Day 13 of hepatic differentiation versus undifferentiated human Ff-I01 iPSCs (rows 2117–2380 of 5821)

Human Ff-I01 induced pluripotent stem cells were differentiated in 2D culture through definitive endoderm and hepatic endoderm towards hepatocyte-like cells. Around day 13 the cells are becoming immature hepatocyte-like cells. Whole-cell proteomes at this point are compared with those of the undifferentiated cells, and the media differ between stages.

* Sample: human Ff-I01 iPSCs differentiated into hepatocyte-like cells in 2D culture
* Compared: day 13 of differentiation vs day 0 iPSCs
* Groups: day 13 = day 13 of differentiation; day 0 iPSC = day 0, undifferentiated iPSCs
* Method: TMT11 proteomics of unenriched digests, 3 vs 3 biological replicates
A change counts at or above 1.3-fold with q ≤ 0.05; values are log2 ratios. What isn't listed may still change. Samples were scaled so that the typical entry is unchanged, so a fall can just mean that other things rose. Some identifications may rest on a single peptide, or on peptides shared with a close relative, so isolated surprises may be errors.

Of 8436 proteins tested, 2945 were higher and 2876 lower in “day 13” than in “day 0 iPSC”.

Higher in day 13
{"gene_name": "MAN2A1", "name": "Alpha-mannosidase 2", "log2_fold_change": "+1.8"}
{"gene_name": "FBN2", "name": "Fibrillin-2", "log2_fold_change": "+1.8"}
{"gene_name": "CSF1", "name": "Macrophage colony-stimulating factor 1", "log2_fold_change": "+1.8"}
{"gene_name": "MYO1D", "name": "Unconventional myosin-Id", "log2_fold_change": "+1.8"}
{"gene_name": "ACSM3", "name": "Acyl-coenzyme A synthetase ACSM3, mitochondrial", "log2_fold_change": "+1.8"}
{"gene_name": "MANBAL", "name": "Protein MANBAL", "log2_fold_change": "+1.8"}
{"gene_name": "CHDH", "name": "Choline dehydrogenase, mitochondrial", "log2_fold_change": "+1.8"}
{"gene_name": "MAGT1", "name": "Dolichyl-diphosphooligosaccharide--protein glycosyltransferase subunit MAGT1", "log2_fold_change": "+1.8"}
{"gene_name": "ABCB6", "name": "ATP-binding cassette sub-family B member 6", "log2_fold_change": "+1.8"}
{"gene_name": "PLA2G12A", "name": "Group XIIA secretory phospholipase A2", "log2_fold_change": "+1.8"}
{"gene_name": "NOMO1", "name": "BOS complex subunit NOMO1", "log2_fold_change": "+1.8"}
{"gene_name": "METTL7A", "name": "Methyltransferase-like protein 7A", "log2_fold_change": "+1.8"}
{"gene_name": "TMEM68", "name": "DGAT1/2-independent enzyme synthesizing storage lipids", "log2_fold_change": "+1.8"}
{"gene_name": "STX17", "name": "Syntaxin-17", "log2_fold_change": "+1.8"}
{"gene_name": "BIN1", "name": "Myc box-dependent-interacting protein 1", "log2_fold_change": "+1.8"}
{"gene_name": "HMOX2", "name": "Heme oxygenase 2", "log2_fold_change": "+1.8"}
{"gene_name": "RMDN3", "name": "Regulator of microtubule dynamics protein 3", "log2_fold_change": "+1.8"}
{"gene_name": "BCORL1", "name": "BCL-6 corepressor-like protein 1", "log2_fold_change": "+1.8"}
{"gene_name": "MRPL30", "name": "Large ribosomal subunit protein uL30m", "log2_fold_change": "+1.8"}
{"gene_name": "PEX13", "name": "Peroxisomal membrane protein PEX13", "log2_fold_change": "+1.8"}
{"gene_name": "CDYL2", "name": "Chromodomain Y-like protein 2", "log2_fold_change": "+1.8"}
{"gene_name": "TMTC4", "name": "Protein O-mannosyl-transferase TMTC4", "log2_fold_change": "+1.8"}
{"gene_name": "GANAB", "name": "Neutral alpha-glucosidase AB", "log2_fold_change": "+1.8"}
{"gene_name": "CLU", "name": "Clusterin", "log2_fold_change": "+1.8"}
{"gene_name": "PDZD8", "name": "PDZ domain-containing protein 8", "log2_fold_change": "+1.8"}
{"gene_name": "PDXDC1", "name": "Pyridoxal-dependent decarboxylase domain-containing protein 1", "log2_fold_change": "+1.8"}
{"gene_name": "PHC2", "name": "Polyhomeotic-like protein 2", "log2_fold_change": "+1.8"}
{"gene_name": "PYGL", "name": "Glycogen phosphorylase, liver form", "log2_fold_change": "+1.8"}
{"gene_name": "POFUT1", "name": "GDP-fucose protein O-fucosyltransferase 1", "log2_fold_change": "+1.8"}
{"gene_name": "TMX4", "name": "Thioredoxin-related transmembrane protein 4", "log2_fold_change": "+1.8"}
{"gene_name": "MTARC1", "name": "Mitochondrial amidoxime-reducing component 1", "log2_fold_change": "+1.8"}
{"gene_name": "PECAM1", "name": "Platelet endothelial cell adhesion molecule", "log2_fold_change": "+1.8"}
{"gene_name": "CHPT1", "name": "Cholinephosphotransferase 1", "log2_fold_change": "+1.8"}
{"gene_name": "RALB", "name": "Ras-related protein Ral-B", "log2_fold_change": "+1.8"}
{"gene_name": "ABCD1", "name": "ATP-binding cassette sub-family D member 1", "log2_fold_change": "+1.8"}
{"gene_name": "POR", "name": "NADPH--cytochrome P450 reductase", "log2_fold_change": "+1.8"}
{"gene_name": "OS9", "name": "Protein OS-9", "log2_fold_change": "+1.8"}
{"gene_name": "CLCN5", "name": "H(+)/Cl(-) exchange transporter 5", "log2_fold_change": "+1.8"}
{"gene_name": "SCP2", "name": "Sterol carrier protein 2", "log2_fold_change": "+1.8"}
{"gene_name": "ATL3", "name": "Atlastin-3", "log2_fold_change": "+1.8"}
{"gene_name": "CNST", "name": "Consortin", "log2_fold_change": "+1.8"}
{"gene_name": "DNAJC1", "name": "DnaJ homolog subfamily C member 1", "log2_fold_change": "+1.8"}
{"gene_name": "ANKRD46", "name": "Ankyrin repeat domain-containing protein 46", "log2_fold_change": "+1.8"}
{"gene_name": "PLD2", "name": "Phospholipase D2", "log2_fold_change": "+1.8"}
{"gene_name": "PGRMC1", "name": "Membrane-associated progesterone receptor component 1", "log2_fold_change": "+1.8"}
{"gene_name": "ACBD3", "name": "Golgi resident protein GCP60", "log2_fold_change": "+1.8"}
{"gene_name": "TMF1", "name": "TATA element modulatory factor", "log2_fold_change": "+1.8"}
{"gene_name": "CADM4", "name": "Cell adhesion molecule 4", "log2_fold_change": "+1.8"}
{"gene_name": "CEMIP2", "name": "Cell surface hyaluronidase CEMIP2", "log2_fold_change": "+1.8"}
{"gene_name": "ALG13", "name": "UDP-N-acetylglucosamine transferase subunit ALG13", "log2_fold_change": "+1.8"}
{"gene_name": "GMPR", "name": "GMP reductase 1", "log2_fold_change": "+1.8"}
{"gene_name": "NHLRC3", "name": "NHL repeat-containing protein 3", "log2_fold_change": "+1.8"}
{"gene_name": "TMEM87B", "name": "Transmembrane protein 87B", "log2_fold_change": "+1.8"}
{"gene_name": "GORASP1", "name": "Golgi reassembly-stacking protein 1", "log2_fold_change": "+1.8"}
{"gene_name": "MLX", "name": "Max-like protein X", "log2_fold_change": "+1.8"}
{"gene_name": "SLC1A4", "name": "Neutral amino acid transporter A", "log2_fold_change": "+1.8"}
{"gene_name": "CPD", "name": "Carboxypeptidase D", "log2_fold_change": "+1.8"}
{"gene_name": "VKORC1", "name": "Vitamin K epoxide reductase complex subunit 1", "log2_fold_change": "+1.8"}
{"gene_name": "PRDX3", "name": "Thioredoxin-dependent peroxide reductase, mitochondrial", "log2_fold_change": "+1.8"}
{"gene_name": "ATP2A2", "name": "Sarcoplasmic/endoplasmic reticulum calcium ATPase 2", "log2_fold_change": "+1.8"}
{"gene_name": "GM2A", "name": "Ganglioside GM2 activator", "log2_fold_change": "+1.8"}
{"gene_name": "STT3B", "name": "Dolichyl-diphosphooligosaccharide--protein glycosyltransferase subunit STT3B", "log2_fold_change": "+1.8"}
{"gene_name": "GBA2", "name": "Non-lysosomal glucosylceramidase", "log2_fold_change": "+1.8"}
{"gene_name": "SIL1", "name": "Nucleotide exchange factor SIL1", "log2_fold_change": "+1.8"}
{"gene_name": "SLC30A6", "name": "Zinc transporter 6", "log2_fold_change": "+1.8"}
{"gene_name": "FGFR3", "name": "Fibroblast growth factor receptor 3", "log2_fold_change": "+1.8"}
{"gene_name": "FAM83B", "name": "Protein FAM83B", "log2_fold_change": "+1.8"}
{"gene_name": "PLIN2", "name": "Perilipin-2", "log2_fold_change": "+1.8"}
{"gene_name": "SASS6", "name": "Spindle assembly abnormal protein 6 homolog", "log2_fold_change": "+1.8"}
{"gene_name": "TMEM115", "name": "Transmembrane protein 115", "log2_fold_change": "+1.8"}
{"gene_name": "UBL3", "name": "Ubiquitin-like protein 3", "log2_fold_change": "+1.8"}
{"gene_name": "GOLT1B", "name": "Vesicle transport protein GOT1B", "log2_fold_change": "+1.8"}
{"gene_name": "F8W181", "name": "", "log2_fold_change": "+1.8"}
{"gene_name": "CERS4", "name": "Ceramide synthase 4", "log2_fold_change": "+1.8"}
{"gene_name": "GGH", "name": "Gamma-glutamyl hydrolase", "log2_fold_change": "+1.8"}
{"gene_name": "TMC4", "name": "Voltage-gated chloride channel TMC4", "log2_fold_change": "+1.8"}
{"gene_name": "MARCHF6", "name": "E3 ubiquitin-protein ligase MARCHF6", "log2_fold_change": "+1.8"}
{"gene_name": "RFFL", "name": "E3 ubiquitin-protein ligase rififylin", "log2_fold_change": "+1.8"}
{"gene_name": "B3GLCT", "name": "Beta-1,3-glucosyltransferase", "log2_fold_change": "+1.8"}
{"gene_name": "SEC22A", "name": "Vesicle-trafficking protein SEC22a", "log2_fold_change": "+1.8"}
{"gene_name": "FAM3C", "name": "Protein FAM3C", "log2_fold_change": "+1.8"}
{"gene_name": "UGGT2", "name": "UDP-glucose:glycoprotein glucosyltransferase 2", "log2_fold_change": "+1.8"}
{"gene_name": "TMEM258", "name": "Transmembrane protein 258", "log2_fold_change": "+1.8"}
{"gene_name": "SMIM7", "name": "Small integral membrane protein 7", "log2_fold_change": "+1.8"}
{"gene_name": "SYNGR2", "name": "Synaptogyrin-2", "log2_fold_change": "+1.7"}
{"gene_name": "TPRN", "name": "Taperin", "log2_fold_change": "+1.7"}
{"gene_name": "ALDH8A1", "name": "2-aminomuconic semialdehyde dehydrogenase", "log2_fold_change": "+1.7"}
{"gene_name": "GNG10", "name": "Guanine nucleotide-binding protein G(I)/G(S)/G(O) subunit gamma-10", "log2_fold_change": "+1.7"}
{"gene_name": "FBXO6", "name": "F-box only protein 6", "log2_fold_change": "+1.7"}
{"gene_name": "HERPUD2", "name": "Homocysteine-responsive endoplasmic reticulum-resident ubiquitin-like domain member 2 protein", "log2_fold_change": "+1.7"}
{"gene_name": "MTCH2", "name": "Mitochondrial carrier homolog 2", "log2_fold_change": "+1.7"}
{"gene_name": "POC1B-GALNT4", "name": "Polypeptide N-acetylgalactosaminyltransferase", "log2_fold_change": "+1.7"}
{"gene_name": "CYP51A1", "name": "Lanosterol 14-alpha demethylase", "log2_fold_change": "+1.7"}
{"gene_name": "BCAT2", "name": "Branched-chain-amino-acid aminotransferase, mitochondrial", "log2_fold_change": "+1.7"}
{"gene_name": "DNAJB9", "name": "DnaJ homolog subfamily B member 9", "log2_fold_change": "+1.7"}
{"gene_name": "CRYBG1", "name": "Beta/gamma crystallin domain-containing protein 1", "log2_fold_change": "+1.7"}
{"gene_name": "CALU", "name": "Calumenin", "log2_fold_change": "+1.7"}
{"gene_name": "SLC11A2", "name": "Natural resistance-associated macrophage protein 2", "log2_fold_change": "+1.7"}
{"gene_name": "NOMO2", "name": "BOS complex subunit NOMO2", "log2_fold_change": "+1.7"}
{"gene_name": "MAN1B1", "name": "Endoplasmic reticulum mannosyl-oligosaccharide 1,2-alpha-mannosidase", "log2_fold_change": "+1.7"}
{"gene_name": "AGFG2", "name": "Arf-GAP domain and FG repeat-containing protein 2", "log2_fold_change": "+1.7"}
{"gene_name": "GNA13", "name": "Guanine nucleotide-binding protein subunit alpha-13", "log2_fold_change": "+1.7"}
{"gene_name": "SUMF1", "name": "Formylglycine-generating enzyme", "log2_fold_change": "+1.7"}
{"gene_name": "EMC7", "name": "Endoplasmic reticulum membrane protein complex subunit 7", "log2_fold_change": "+1.7"}
{"gene_name": "KCT2", "name": "Keratinocyte-associated transmembrane protein 2", "log2_fold_change": "+1.7"}
{"gene_name": "SLC41A3", "name": "Solute carrier family 41 member 3", "log2_fold_change": "+1.7"}
{"gene_name": "TM9SF3", "name": "Transmembrane 9 superfamily member 3", "log2_fold_change": "+1.7"}
{"gene_name": "ZNF445", "name": "Zinc finger protein 445", "log2_fold_change": "+1.7"}
{"gene_name": "JOSD1", "name": "Josephin-1", "log2_fold_change": "+1.7"}
{"gene_name": "PRKCSH", "name": "Glucosidase 2 subunit beta", "log2_fold_change": "+1.7"}
{"gene_name": "GNPAT", "name": "Dihydroxyacetone phosphate acyltransferase", "log2_fold_change": "+1.7"}
{"gene_name": "SDC2", "name": "Syndecan", "log2_fold_change": "+1.7"}
{"gene_name": "TRPM4", "name": "Transient receptor potential cation channel subfamily M member 4", "log2_fold_change": "+1.7"}
{"gene_name": "RAB33B", "name": "Ras-related protein Rab-33B", "log2_fold_change": "+1.7"}
{"gene_name": "SCCPDH", "name": "Saccharopine dehydrogenase-like oxidoreductase", "log2_fold_change": "+1.7"}
{"gene_name": "WFS1", "name": "Wolframin", "log2_fold_change": "+1.7"}
{"gene_name": "SLC30A5", "name": "Proton-coupled zinc antiporter SLC30A5", "log2_fold_change": "+1.7"}
{"gene_name": "NODAL", "name": "Nodal homolog", "log2_fold_change": "+1.7"}
{"gene_name": "PLOD2", "name": "Procollagen-lysine,2-oxoglutarate 5-dioxygenase 2", "log2_fold_change": "+1.7"}
{"gene_name": "RAB7A", "name": "Ras-related protein Rab-7a", "log2_fold_change": "+1.7"}
{"gene_name": "DACT2", "name": "Dapper homolog 2", "log2_fold_change": "+1.7"}
{"gene_name": "GLMP", "name": "Glycosylated lysosomal membrane protein", "log2_fold_change": "+1.7"}
{"gene_name": "TMEM120B", "name": "Transmembrane protein 120B", "log2_fold_change": "+1.7"}
{"gene_name": "CLPTM1", "name": "Putative lipid scramblase CLPTM1", "log2_fold_change": "+1.7"}
{"gene_name": "REEP3", "name": "Receptor expression-enhancing protein 3", "log2_fold_change": "+1.7"}
{"gene_name": "VEZT", "name": "Vezatin", "log2_fold_change": "+1.7"}
{"gene_name": "HIBADH", "name": "3-hydroxyisobutyrate dehydrogenase, mitochondrial", "log2_fold_change": "+1.7"}
{"gene_name": "GOLGA4", "name": "Golgin subfamily A member 4", "log2_fold_change": "+1.7"}
{"gene_name": "PI4K2B", "name": "Phosphatidylinositol 4-kinase type 2-beta", "log2_fold_change": "+1.7"}
{"gene_name": "FRAS1", "name": "Extracellular matrix organizing protein FRAS1", "log2_fold_change": "+1.7"}
{"gene_name": "ATP11A", "name": "Phospholipid-transporting ATPase", "log2_fold_change": "+1.7"}
{"gene_name": "RAB11FIP5", "name": "Rab11 family-interacting protein 5", "log2_fold_change": "+1.7"}

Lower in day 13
{"gene": "HSP90AA1", "protein": "Heat shock protein HSP 90-alpha", "log2_fold_change": -1.4}
{"gene": "PINX1", "protein": "PIN2/TERF1-interacting telomerase inhibitor 1", "log2_fold_change": -1.4}
{"gene": "DDB1", "protein": "DNA damage-binding protein 1", "log2_fold_change": -1.4}
{"gene": "DDX19A", "protein": "ATP-dependent RNA helicase DDX19A", "log2_fold_change": -1.4}
{"gene": "AVEN", "protein": "Cell death regulator Aven", "log2_fold_change": -1.4}
{"gene": "SLBP", "protein": "Histone RNA hairpin-binding protein", "log2_fold_change": -1.4}
{"gene": "HMGB3", "protein": "High mobility group protein B3", "log2_fold_change": -1.4}
{"gene": "CCDC25", "protein": "Coiled-coil domain-containing protein 25", "log2_fold_change": -1.4}
{"gene": "BICD1", "protein": "Protein bicaudal D homolog 1", "log2_fold_change": -1.4}
{"gene": "TUBB8", "protein": "Tubulin beta-8 chain", "log2_fold_change": -1.4}
{"gene": "MPND", "protein": "MPN domain-containing protein", "log2_fold_change": -1.4}
{"gene": "KATNA1", "protein": "Katanin p60 ATPase-containing subunit A1", "log2_fold_change": -1.4}
{"gene": "KPNB1", "protein": "Importin subunit beta-1", "log2_fold_change": -1.4}
{"gene": "ZNF8", "protein": "Zinc finger protein 8", "log2_fold_change": -1.4}
{"gene": "GTF2I", "protein": "General transcription factor II-I", "log2_fold_change": -1.4}
{"gene": "R3HDM1", "protein": "R3H domain-containing protein 1", "log2_fold_change": -1.4}
{"gene": "RFX3", "protein": "Transcription factor RFX3", "log2_fold_change": -1.4}
{"gene": "BBS9", "protein": "Protein PTHB1", "log2_fold_change": -1.4}
{"gene": "MPP2", "protein": "MAGUK p55 subfamily member 2", "log2_fold_change": -1.4}
{"gene": "C12orf43", "protein": "Protein CUSTOS", "log2_fold_change": -1.4}
{"gene": "LCMT2", "protein": "tRNA wybutosine-synthesizing protein 4", "log2_fold_change": -1.4}
{"gene": "CHURC1-FNTB", "protein": "Protein farnesyltransferase subunit beta", "log2_fold_change": -1.4}
{"gene": "PPP4R3B", "protein": "Serine/threonine-protein phosphatase 4 regulatory subunit 3B", "log2_fold_change": -1.4}
{"gene": "PPME1", "protein": "Protein phosphatase methylesterase 1", "log2_fold_change": -1.4}
{"gene": "SV2A", "protein": "Synaptic vesicle glycoprotein 2A", "log2_fold_change": -1.4}
{"gene": "USP28", "protein": "Ubiquitin carboxyl-terminal hydrolase 28", "log2_fold_change": -1.4}
{"gene": "ADGRL1", "protein": "Adhesion G protein-coupled receptor L1", "log2_fold_change": -1.4}
{"gene": "RNF25", "protein": "E3 ubiquitin-protein ligase RNF25", "log2_fold_change": -1.4}
{"gene": "C5orf22", "protein": "UPF0489 protein C5orf22", "log2_fold_change": -1.4}
{"gene": "AHCY", "protein": "Adenosylhomocysteinase", "log2_fold_change": -1.4}
{"gene": "UBE2Q1", "protein": "Ubiquitin-conjugating enzyme E2 Q1", "log2_fold_change": -1.4}
{"gene": "WDR12", "protein": "Ribosome biogenesis protein WDR12", "log2_fold_change": -1.4}
{"gene": "GDI2", "protein": "Rab GDP dissociation inhibitor beta", "log2_fold_change": -1.4}
{"gene": "PARG", "protein": "Poly(ADP-ribose) glycohydrolase", "log2_fold_change": -1.4}
{"gene": "RBBP9", "protein": "Serine hydrolase RBBP9", "log2_fold_change": -1.4}
{"gene": "CUTA", "protein": "Protein CutA", "log2_fold_change": -1.4}
{"gene": "HAUS5", "protein": "HAUS augmin-like complex subunit 5", "log2_fold_change": -1.4}
{"gene": "UCHL3", "protein": "Ubiquitin carboxyl-terminal hydrolase isozyme L3", "log2_fold_change": -1.4}
{"gene": "POLL", "protein": "DNA polymerase lambda", "log2_fold_change": -1.4}
{"gene": "MPHOSPH9", "protein": "M-phase phosphoprotein 9", "log2_fold_change": -1.4}
{"gene": "C9orf78", "protein": "Splicing factor C9orf78", "log2_fold_change": -1.4}
{"gene": "ALDH1B1", "protein": "Aldehyde dehydrogenase X, mitochondrial", "log2_fold_change": -1.4}
{"gene": "GLTP", "protein": "Glycolipid transfer protein", "log2_fold_change": -1.4}
{"gene": "RFC2", "protein": "Replication factor C subunit 2", "log2_fold_change": -1.4}
{"gene": "USP5", "protein": "Ubiquitin carboxyl-terminal hydrolase 5", "log2_fold_change": -1.4}
{"gene": "PDCD2L", "protein": "Programmed cell death protein 2-like", "log2_fold_change": -1.4}
{"gene": "TUBE1", "protein": "Tubulin epsilon chain", "log2_fold_change": -1.4}
{"gene": "JRK", "protein": "Jerky protein homolog", "log2_fold_change": -1.4}
{"gene": "CHMP2B", "protein": "Charged multivesicular body protein 2b", "log2_fold_change": -1.4}
{"gene": "ELAC2", "protein": "Zinc phosphodiesterase ELAC protein 2", "log2_fold_change": -1.4}
{"gene": "ANAPC13", "protein": "Anaphase-promoting complex subunit 13", "log2_fold_change": -1.4}
{"gene": "PPID", "protein": "Peptidyl-prolyl cis-trans isomerase D", "log2_fold_change": -1.4}
{"gene": "GSKIP", "protein": "GSK3B-interacting protein", "log2_fold_change": -1.4}
{"gene": "SLC7A6OS", "protein": "Probable RNA polymerase II nuclear localization protein SLC7A6OS", "log2_fold_change": -1.4}
{"gene": "ZNF574", "protein": "Zinc finger protein 574", "log2_fold_change": -1.4}
{"gene": "PAK1", "protein": "Serine/threonine-protein kinase PAK 1", "log2_fold_change": -1.4}
{"gene": "NECAP1", "protein": "Adaptin ear-binding coat-associated protein 1", "log2_fold_change": -1.4}
{"gene": "METTL13", "protein": "Methyltransferase-like protein 13", "log2_fold_change": -1.4}
{"gene": "MPI", "protein": "Mannose-6-phosphate isomerase", "log2_fold_change": -1.4}
{"gene": "MTPN", "protein": "Myotrophin", "log2_fold_change": -1.4}
{"gene": "SMYD3", "protein": "Histone-lysine N-methyltransferase SMYD3", "log2_fold_change": -1.4}
{"gene": "RNF220", "protein": "E3 ubiquitin-protein ligase RNF220", "log2_fold_change": -1.4}
{"gene": "GABPB1", "protein": "GA-binding protein subunit beta-1", "log2_fold_change": -1.4}
{"gene": "GPS1", "protein": "COP9 signalosome complex subunit 1", "log2_fold_change": -1.4}
{"gene": "JADE3", "protein": "Protein Jade-3", "log2_fold_change": -1.4}
{"gene": "HUWE1", "protein": "E3 ubiquitin-protein ligase HUWE1", "log2_fold_change": -1.4}
{"gene": "IFT57", "protein": "Intraflagellar transport protein 57 homolog", "log2_fold_change": -1.4}
{"gene": "HBS1L", "protein": "HBS1-like protein", "log2_fold_change": -1.4}
{"gene": "RNF2", "protein": "E3 ubiquitin-protein ligase RING2", "log2_fold_change": -1.4}
{"gene": "METTL18", "protein": "Histidine protein methyltransferase 1 homolog", "log2_fold_change": -1.4}
{"gene": "CCDC6", "protein": "Coiled-coil domain-containing protein 6", "log2_fold_change": -1.4}
{"gene": "RPS4X", "protein": "Small ribosomal subunit protein eS4, X isoform", "log2_fold_change": -1.4}
{"gene": "UBL7", "protein": "Ubiquitin-like protein 7", "log2_fold_change": -1.4}
{"gene": "ARID4B", "protein": "AT-rich interactive domain-containing protein 4B", "log2_fold_change": -1.3}
{"gene": "SETMAR", "protein": "Histone-lysine N-methyltransferase SETMAR", "log2_fold_change": -1.3}
{"gene": "HMGB2", "protein": "High mobility group protein B2", "log2_fold_change": -1.3}
{"gene": "PFN1", "protein": "Profilin-1", "log2_fold_change": -1.3}
{"gene": "ANAPC1", "protein": "Anaphase-promoting complex subunit 1", "log2_fold_change": -1.3}
{"gene": "RRAS", "protein": "Ras-related protein R-Ras", "log2_fold_change": -1.3}
{"gene": "PMVK", "protein": "Phosphomevalonate kinase", "log2_fold_change": -1.3}
{"gene": "SMN1", "protein": "Survival motor neuron protein", "log2_fold_change": -1.3}
{"gene": "DNAJB1", "protein": "DnaJ homolog subfamily B member 1", "log2_fold_change": -1.3}
{"gene": "TRMT5", "protein": "tRNA (guanine(37)-N(1))-methyltransferase", "log2_fold_change": -1.3}
{"gene": "LSM1", "protein": "U6 snRNA-associated Sm-like protein LSm1", "log2_fold_change": -1.3}
{"gene": "ADA", "protein": "Adenosine deaminase", "log2_fold_change": -1.3}
{"gene": "PDAP1", "protein": "28 kDa heat- and acid-stable phosphoprotein", "log2_fold_change": -1.3}
{"gene": "ILRUN", "protein": "Protein ILRUN", "log2_fold_change": -1.3}
{"gene": "CDC42EP3", "protein": "Cdc42 effector protein 3", "log2_fold_change": -1.3}
{"gene": "PITPNB", "protein": "Phosphatidylinositol transfer protein beta isoform", "log2_fold_change": -1.3}
{"gene": "ETNK1", "protein": "Ethanolamine kinase 1", "log2_fold_change": -1.3}
{"gene": "IFT140", "protein": "Intraflagellar transport protein 140 homolog", "log2_fold_change": -1.3}
{"gene": "TRIM11", "protein": "E3 ubiquitin-protein ligase TRIM11", "log2_fold_change": -1.3}
{"gene": "NAMPT", "protein": "Nicotinamide phosphoribosyltransferase", "log2_fold_change": -1.3}
{"gene": "MTAP", "protein": "S-methyl-5-thioadenosine phosphorylase", "log2_fold_change": -1.3}
{"gene": "ELP4", "protein": "Elongator complex protein 4", "log2_fold_change": -1.3}
{"gene": "MIF", "protein": "Macrophage migration inhibitory factor", "log2_fold_change": -1.3}
{"gene": "METTL21A", "protein": "Protein N-lysine methyltransferase METTL21A", "log2_fold_change": -1.3}
{"gene": "GTF2E1", "protein": "General transcription factor IIE subunit 1", "log2_fold_change": -1.3}
{"gene": "DYNC2I2", "protein": "Cytoplasmic dynein 2 intermediate chain 2", "log2_fold_change": -1.3}
{"gene": "IDE", "protein": "Insulin-degrading enzyme", "log2_fold_change": -1.3}
{"gene": "PSMA5", "protein": "Proteasome subunit alpha type-5", "log2_fold_change": -1.3}
{"gene": "UBE2Z", "protein": "Ubiquitin-conjugating enzyme E2 Z", "log2_fold_change": -1.3}
{"gene": "RPIA", "protein": "Ribose-5-phosphate isomerase", "log2_fold_change": -1.3}
{"gene": "EP300", "protein": "Histone acetyltransferase p300", "log2_fold_change": -1.3}
{"gene": "CRLF3", "protein": "Cytokine receptor-like factor 3", "log2_fold_change": -1.3}
{"gene": "YWHAE", "protein": "14-3-3 protein epsilon", "log2_fold_change": -1.3}
{"gene": "PIAS1", "protein": "E3 SUMO-protein ligase PIAS1", "log2_fold_change": -1.3}
{"gene": "CHMP2A", "protein": "Charged multivesicular body protein 2a", "log2_fold_change": -1.3}
{"gene": "COPS5", "protein": "COP9 signalosome complex subunit 5", "log2_fold_change": -1.3}
{"gene": "ATG3", "protein": "Ubiquitin-like-conjugating enzyme ATG3", "log2_fold_change": -1.3}
{"gene": "RPL15", "protein": "Large ribosomal subunit protein eL15", "log2_fold_change": -1.3}
{"gene": "UBE2H", "protein": "Ubiquitin-conjugating enzyme E2 H", "log2_fold_change": -1.3}
{"gene": "CCT3", "protein": "T-complex protein 1 subunit gamma", "log2_fold_change": -1.3}
{"gene": "ZNF496", "protein": "Zinc finger protein 496", "log2_fold_change": -1.3}
{"gene": "DNM3", "protein": "Dynamin-3", "log2_fold_change": -1.3}
{"gene": "CASP3", "protein": "Caspase-3", "log2_fold_change": -1.3}
{"gene": "UBE2K", "protein": "Ubiquitin-conjugating enzyme E2 K", "log2_fold_change": -1.3}
{"gene": "DNAJC17", "protein": "DnaJ homolog subfamily C member 17", "log2_fold_change": -1.3}
{"gene": "TOP3A", "protein": "DNA topoisomerase 3-alpha", "log2_fold_change": -1.3}
{"gene": "DDX59", "protein": "Probable ATP-dependent RNA helicase DDX59", "log2_fold_change": -1.3}
{"gene": "HK2", "protein": "Hexokinase-2", "log2_fold_change": -1.3}
{"gene": "DYNLT1", "protein": "Dynein light chain Tctex-type 1", "log2_fold_change": -1.3}
{"gene": "QRICH1", "protein": "Transcriptional regulator QRICH1", "log2_fold_change": -1.3}
{"gene": "EHD4", "protein": "EH domain-containing protein 4", "log2_fold_change": -1.3}
{"gene": "CDC26", "protein": "Anaphase-promoting complex subunit CDC26", "log2_fold_change": -1.3}
{"gene": "ABCF2", "protein": "ATP-binding cassette sub-family F member 2", "log2_fold_change": -1.3}
{"gene": "PCBP2", "protein": "Poly(rC)-binding protein 2", "log2_fold_change": -1.3}
{"gene": "FAAP100", "protein": "Fanconi anemia core complex-associated protein 100", "log2_fold_change": -1.3}
{"gene": "STAT6", "protein": "Signal transducer and activator of transcription 6", "log2_fold_change": -1.3}
{"gene": "DNAJA2", "protein": "DnaJ homolog subfamily A member 2", "log2_fold_change": -1.3}
{"gene": "DTD1", "protein": "D-aminoacyl-tRNA deacylase 1", "log2_fold_change": -1.3}
{"gene": "EIF1", "protein": "Eukaryotic translation initiation factor 1", "log2_fold_change": -1.3}